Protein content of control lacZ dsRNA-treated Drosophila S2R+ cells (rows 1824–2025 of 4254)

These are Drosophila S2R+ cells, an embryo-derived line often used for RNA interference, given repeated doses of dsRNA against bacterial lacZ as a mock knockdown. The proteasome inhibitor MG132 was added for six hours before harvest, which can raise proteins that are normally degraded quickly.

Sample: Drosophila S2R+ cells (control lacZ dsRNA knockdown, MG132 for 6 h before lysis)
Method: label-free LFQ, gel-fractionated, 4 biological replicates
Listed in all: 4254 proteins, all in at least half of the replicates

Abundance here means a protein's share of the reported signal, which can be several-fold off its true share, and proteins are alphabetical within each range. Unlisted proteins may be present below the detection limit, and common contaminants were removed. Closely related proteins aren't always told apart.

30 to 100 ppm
Abcd3 (ATP-binding cassette sub-family D member 3) [Q9VWC8]
AdenoK (Adenosine kinase, isoform A) [Q9VU39]
Adgf-A (Adenosine deaminase-related growth factor A) [Q9VVK5]
Alg9 (Alpha-1,2-mannosyltransferase Alg9) [Q9VBV8]
alpha-Man-IIa (Alpha-mannosidase 2) [Q24451]
Alsin2 (Putative RNA-binding protein Alsin2) [Q9VVI1]
anon-87Ab (LD21727p) [Q8INJ4]
anon2A5 (RE28913p) [Q9VES8]
Arpc3A (Actin-related protein 2/3 complex subunit 3) [Q9VF28]
Art8 (Arginine methyltransferase 8) [Q8SX32]
Atg5 (Autophagy protein 5) [Q9W3R7]
ATPsynB (ATP synthase subunit b, mitochondrial) [Q94516]
bbc (Bb in a boxcar, isoform E) [A0A0B4KFL2]
BcDNA:LD06317 (GEO05053p1) [Q9W0P4]
betaggt-I (Beta subunit of type I geranylgeranyl transferase, isoform A) [Q24173]
betaggt-II (Beta subunit of type II geranylgeranyl transferase) [Q9XZ68]
BG:DS09217.4 (CG3793, isoform A) [Q9V3K7]
bys (Bystin) [P51406]
car (Vacuolar protein sorting-associated protein 33A) [Q9Y1I2]
Cdk12 (Cyclin-dependent kinase 12) [Q9VP22]
Cdk7 (Cyclin-dependent kinase 7) [Q24216]
CG-6428 (asparaginase) [Q9W4N6]
CG10214 (Probable oligoribonuclease) [Q9VCI0]
CG10463 (tRNA-dihydrouridine(47) synthase) [Q9VIS4]
CG1092 (CG1092, isoform C) [Q9VMZ9]
CG11134 (Probable methylthioribulose-1-phosphate dehydratase) [Q9VY93]
CG11583 (Ribosome biogenesis protein BRX1 homolog) [Q9VZE6]
CG12375 (Beta-lactamase-like protein 2 homolog) [Q9VLS9]
CG12404 (Protein YIPF) [Q9VK46]
CG15014 (THUMP domain-containing protein 1 homolog) [Q9VZD8]
CG1542 (Probable rRNA-processing protein EBP2 homolog) [Q9V9Z9]
CG16908 (Telo2 interacting protein 1) [Q9VH80]
CG17209 (DNA-directed RNA polymerase subunit) [A8JUY3]
CG2118 (CG2118, isoform B) [Q8I0S9]
CG2277 (CG2277, isoform C) [X2JCB6]
CG2614 (eEF1A lysine and N-terminal methyltransferase homolog) [Q9VIK9]
CG2970 (CG2970, isoform A) [Q9W1F7]
CG31126 (BolA-like protein DDB_G0274169) [Q9VC53]
CG32626-RD (AMP deaminase, isoform J) [D0IQK3]
CG3566 (CG3566, isoform C) [Q8SY77]
CG3961-RD (CG3961, isoform D) [E2QCY2]
CG42672 (Ankyrin repeat-rich membrane spanning, isoform L) [B7YZM7]
CG42674 (Uncharacterized protein, isoform E) [M9PFQ9]
CG5412 (Esterase CG5412) [Q9VDL1]
CG5822 (LP22840p) [Q7KTP7]
CG6664 (CG6664, isoform A) [Q9VVC8]
CG6686 (CG6686, isoform B) [Q9VKD8]
CG6726 (Aminoacylase-1) [Q9VCR2]
CG6950-RC (CG6950, isoform A) [Q8SXC2]
CG7182 (CG7182, isoform A) [Q9VSI1]
CG7632 (CG7632, isoform A) [Q9VP50]
CG7687 (LD22337p) [Q8MQJ5]
CG7766 (Probable phosphorylase b kinase regulatory subunit alpha) [Q9W391]
CG8405 (CG8405, isoform A) [Q7K4L9]
CG8520 (CG8520, isoform A) [Q7K4T8]
CG8611 (Probable ATP-dependent RNA helicase CG8611) [Q86B47]
CG8939 (Putative rRNA methyltransferase) [Q9VXK5]
CG9112 (Reticulocalbin-3) [M9PC74]
CG9286 (Protein BCCIP homolog) [Q9VFR0]
CHMP2B (Charged multivesicular body protein 2b) [Q9VRJ5]
CHOp24 (CHOp24, isoform A) [Q9W4K0]
Csat (CMP-sialic acid/UDP-galactose transporter) [Q9W4W6]
CSN7 (COP9 signalosome complex subunit 7) [Q9V4S8]
CstF-64 (Cleavage stimulation factor 64 kilodalton subunit) [Q9VE52]
CstF50 (Cleavage stimulation factor subunit 1) [Q9V9V0]
dare (NADPH:adrenodoxin oxidoreductase, mitochondrial) [Q9V3T9]
Dark (Apoptosome protein Dark) [Q7KLI1]
Dbp73D (Probable ATP-dependent RNA helicase Dbp73D) [P26802]
defl (Integrator complex subunit 7) [Q9VT41]
Der-1 (Derlin-1) [Q9VQ57]
Dlat (dihydrolipoyllysine-residue acetyltransferase) [Q9VM14]
Dmel\CG10098 (LD30995p) [Q9VI64]
Dmel\CG10973 (LD28549p) [Q95RI2]
Dmel\CG11975 (LD32381p) [Q9VHJ2]
Dmel\CG13671 (GH24192p) [Q9VSG9]
Dmel\CG13850 (GH07286p) [Q9VD14]
Dmel\CG14480 (AT07420p) [Q7JWU9]
Dmel\CG17219 (Histidine protein methyltransferase 1 homolog) [Q9VQK8]
Dmel\CG17224 (FI09636p) [Q0E8U4]
Dmel\CG2147 (GEO04367p1) [Q9W3H5]
Dmel\CG31436 (IP12392p) [Q8IMT3]
Dmel\CG3223 (GH08043p) [Q9VHX2]
Dmel\CG4860 (Short-chain specific acyl-CoA dehydrogenase, mitochondrial) [Q9VGC2]
Dmel\CG5913 (Protein FAM98B) [Q9VBK9]
Dmel\CG6567 (palmitoyl-protein hydrolase) [Q9VGV9]
Dmel\CG6984 (Enoyl-CoA hydratase domain-containing protein 3, mitochondrial) [Q7K1C3]
Dmel\CG7739 (RE36966p) [Q9VUQ7]
Dmel\CG8993 (GEO01508p1) [Q9W022]
Dsp1 (High mobility group protein DSP1) [Q24537]
EB-SUN (FI16628p1) [A1ZBF1]
Efa6 (PH and SEC7 domain-containing protein) [E1JIT7]
eff (Ubiquitin-conjugating enzyme E2-17 kDa) [P25867]
eIF2B-alpha (EIF2B-alpha protein) [Q9VAD4]
Elp3 (Elongator complex protein 3) [Q9VQZ6]
Elp6 (Elongator complex protein 6) [Q9VFW4]
Fen1 (Flap endonuclease 1) [Q7K7A9]
fl(2)d (Pre-mRNA-splicing regulator female-lethal(2)D) [Q9Y091]
Fntb (Protein farnesyltransferase subunit beta) [Q9VEV7]
frc (UDP-sugar transporter UST74c) [Q95YI5]
fs(1)Yb (Female sterile (1) Yb) [Q9W4W2]
fws (Conserved oligomeric Golgi complex subunit 5) [Q9VJD3]
galectin (Galectin) [E1JHQ0]
Galphas (G protein alpha s subunit) [P20354]
Gdh (Glutamate dehydrogenase, mitochondrial) [P54385]
geminin (Geminin) [Q7JX41]
gro (Protein groucho) [P16371]
Hexo1 (beta-N-acetylhexosaminidase) [Q8IRB6]
His4 (Histone H4) [P84040]
Hmt-1 (Heavy metal tolerance factor 1) [Q9VF20]
hpo (Serine/threonine-protein kinase hippo) [Q8T0S6]
Hpr1 (Hpr1) [Q9VNI8]
hrm (Hermes, isoform A) [Q7JWI7]
Hsf (Heat shock factor protein) [P22813]
Inr-a (Protein 1 of cleavage and polyadenylation factor 1, isoform E) [A0A0B4LFF9]
IntS4 (Integrator complex subunit 4) [Q9W3E1]
IntS8 (Integrator complex subunit 8) [A1ZAK1]
Ivd (Isovaleryl-CoA dehydrogenase, mitochondrial) [Q9VSL9]
JhI-21 (Amino acid transporter protein JHI-21) [Q9VKC2]
kermit (GH21964p) [Q7JX82]
Klp98A (Kinesin-like protein Klp98A) [Q9VB25]
Ku80 (ATP-dependent DNA helicase II subunit 2) [Q9I7M8]
l(1)G0193 (Lethal (1) G0193, isoform B) [Q7KVT8]
l(2)37Cb (RNA helicase) [Q9VIZ3]
L2HGDH (L-2-hydroxyglutarate dehydrogenase, mitochondrial) [Q9VJ28]
LSm7 (LSm7, isoform A) [Q9VJI7]
Lst8 (Protein LST8 homolog) [Q9W328]
mal (Molybdenum cofactor sulfurase) [Q9VRA2]
mbt (Serine/threonine-protein kinase PAK mbt) [Q9VXE5]
mEFTu2 (Elongation factor Tu, mitochondrial) [Q7K3V6]
Mettl3 (N(6)-adenosine-methyltransferase MT-A70-like protein) [Q9VCE6]
Mkk4 (MAP kinase kinase 4, isoform A) [O61444]
Mlf (Myeloid leukemia factor) [Q9NKV0]
mRpL12 (GM03767p) [Q9VSR5]
mRpS30 (GH05406p) [Q9VXP3]
mts (Serine/threonine-protein phosphatase PP2A) [P23696]
mud (Mushroom body defect, isoform I) [M9NGE4]
Naa35 (N-alpha-acetyltransferase 35, NatC auxiliary subunit homolog) [Q9W1A2]
Naus (CTTNBP2 N-terminal-like protein) [Q8SX68]
NitFhit (Nitrilase and fragile histidine triad fusion protein NitFhit) [O76464]
Noc1 (Nucleolar complex protein 1) [Q9VTE6]
Nop10 (H/ACA ribonucleoprotein complex subunit 3) [Q9V5P6]
Nrx-IV (Neurexin-4) [Q94887]
Ns1 (Guanine nucleotide-binding protein-like 3 homolog) [Q8MT06]
omd (Integrator complex subunit 5) [Q9VFS6]
Parg (Poly(ADP-ribose) glycohydrolase) [O46043]
pav (Kinesin-like protein) [Q9VZF5]
Pcif1 (FI17508p1) [Q9VPB7]
Pex3 (Peroxisomal biogenesis factor 3) [Q9VUL8]
PhLP3 (Phosducin-like protein 3) [Q9VGV8]
pinta (Retinol-binding protein pinta) [Q9VD09]
Pk92B (Apoptotic signal-regulating kinase 1, isoform C) [Q9VDS9]
Ppox (Protoporphyrinogen oxidase) [Q9VC52]
Prim1 (DNA primase small subunit) [Q24317]
promL (Prominin-like protein) [P82295]
psq (Pipsqueak, isoform J) [A4UZC9]
Ptcd3 (Small ribosomal subunit protein mS39) [A1Z9A8]
Pus7 (Pseudouridylate synthase 7 homolog) [Q9VSK9]
qm (Quemao, isoform C) [M9PEL3]
Rab4 (Rab4 protein) [Q7KY04]
Rabex-5 (Rabaptin-5-associated exchange factor for Rab5 ortholog) [Q9W0H9]
Rac2 (Ras-related protein Rac2) [P48554]
Rcd5 (GH01794p) [Q9VZJ3]
rho-4 (Rhomboid-like protein) [Q9VYW6]
Rif1 (Telomere-associated protein RIF1) [Q9XZ34]
RpL29 (Large ribosomal subunit protein eL29) [Q24154]
Rrp6 (Exosome complex component 10 homolog) [Q9VFF3]
RtcB (RNA-splicing ligase RtcB homolog) [Q9VIW7]
Sat (SD26038p) [Q8MRT7]
SC35 (LD32469p) [Q9V3T8]
Sec10 (Exocyst complex component 5) [Q9XTM1]
Smc5 (Structural maintenance of chromosomes 5, isoform G) [M9PGC9]
SmD3 (Small nuclear ribonucleoprotein Sm D3) [O44437]
snama (Something that sticks like glue, isoform A) [Q9XZ21]
sni (LD36273p) [Q9W3H4]
SpdS (Spermidine synthase, isoform A) [Q9VHA1]
Srp14 (Signal recognition particle protein 14) [Q9VDL0]
SRPK (SR protein kinase, isoform A) [Q0E965]
strat (Guanine nucleotide exchange factor MSS4 homolog) [Q9VLP3]
su(Hw) (Zinc finger protein su(Hw)) [P08970]
sw (Cytoplasmic dynein 1 intermediate chain) [Q24246]
Syp (GH28335p) [Q95TW4]
Tailor (Terminal uridylyltransferase Tailor) [Q9VI58]
Tcs5 (non-specific serine/threonine protein kinase) [Q9VRJ6]
thoc5 (THO complex subunit 5) [Q9W1F4]
Tim14 (Mitochondrial import inner membrane translocase subunit TIM14) [Q9VTJ8]
Tmf (FI19713p1) [Q9W3V2]
TMPK (Thymidylate kinase) [A1ZB29]
TORIP (LD31235p) [Q9VW40]
Trabd (RE12073p) [Q9VG01]
Treh (Trehalase) [Q9W2M2]
Trm1 (tRNA (guanine(26)-N(2))-dimethyltransferase) [Q9VK89]
ttm50 (Mitochondrial import inner membrane translocase subunit TIM50-C) [Q9W4V8]
tum (Rac GTPase-activating protein 1) [A1Z9I5]
U2af38 (Splicing factor U2af 38 kDa subunit) [Q94535]
Ufc1 (Ubiquitin-fold modifier-conjugating enzyme 1) [Q7K1Z5]
Ufsp2 (Probable Ufm1-specific protease 2) [Q9VUR0]
Upf2 (RE04053p) [Q9W3L1]
Vamp7 (Vesicle-associated membrane protein 7) [Q7JYX5]
velo (LD13895p) [Q9VRY4]
wds (Protein will die slowly) [Q9V3J8]
yki (Transcriptional coactivator yorkie) [Q45VV3]
Zw10 (Centromere/kinetochore protein zw10) [Q9W4X9]